Title: RRP17 (Ribosomal RNA-processing protein 17) in Saccharomyces cerevisiae

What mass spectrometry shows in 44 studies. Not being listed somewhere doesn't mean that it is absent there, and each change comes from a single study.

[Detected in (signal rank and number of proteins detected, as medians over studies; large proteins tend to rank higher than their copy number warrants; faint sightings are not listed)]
* cultured cells | no. 1700 of 3700 (40 studies, middle half 1400 to 2100)

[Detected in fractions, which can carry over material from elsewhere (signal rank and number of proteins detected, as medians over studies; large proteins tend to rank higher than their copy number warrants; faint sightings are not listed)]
* cultured cells, 78,000 g pellet | no. 630 of 2800 (1 study)
* cultured cells, chromatin | no. 1100 of 4300 (2 studies, 970 to 1300)
* cultured cells, crude membranes | no. 1000 of 3500 (1 study)

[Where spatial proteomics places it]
* nucleus | yeast cells

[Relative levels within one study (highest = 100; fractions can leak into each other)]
* fractions of cultured cells: ER membranes, Rtn1 immunoisolation 100, crude membranes 81, whole 47, carbonate-washed membranes 36
* fractions of cultured cells: 78,000 g pellet 100, 24,000 g pellet 38, 1,000 g pellet 37, cytosol 27, down to 6,000 g pellet 23

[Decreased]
* tunicamycin (4 h) vs untreated, in wild-type Saccharomyces cerevisiae cells grown in SCD medium: 2x (n=4)
* tunicamycin (4 h) vs untreated, in rpn4 deletion cells, in wild-type Saccharomyces cerevisiae cells grown in SCD medium: 1.7x (n=4)
* 2 ug/ml tunicamycin (3 h) vs untreated, in whole-cell homogenate of Saccharomyces cerevisiae (strain SSY122) cells grown in SCD medium: 1.7x (n=3)
* ethanol vs glucose as carbon source, wild type, in Saccharomyces cerevisiae cells: 1.7x (n=4)

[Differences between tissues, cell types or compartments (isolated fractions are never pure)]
* Elo3-isolated ER membranes vs whole cell lysate, in Saccharomyces cerevisiae cells expressing Elo3 bait grown in SCD complete medium: 2.4x lower (n=3)
* Rtn1-isolated ER membranes vs whole cell lysate, in Saccharomyces cerevisiae cells expressing Rtn1 bait grown in SCD complete medium: 4x lower (n=3)